Rattus norvegicus Myc target 1 (Myct1) [D3ZUL5]

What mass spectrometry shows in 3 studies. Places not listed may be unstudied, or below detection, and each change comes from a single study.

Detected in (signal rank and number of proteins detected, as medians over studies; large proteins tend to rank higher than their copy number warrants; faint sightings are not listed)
  blood | #720 of 1400 (1 study)
  heart | #3900 of 6700 (1 study)

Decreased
  lung tissue of rats; 3 h after oleic acid vs before treatment: 1.9x (n=3)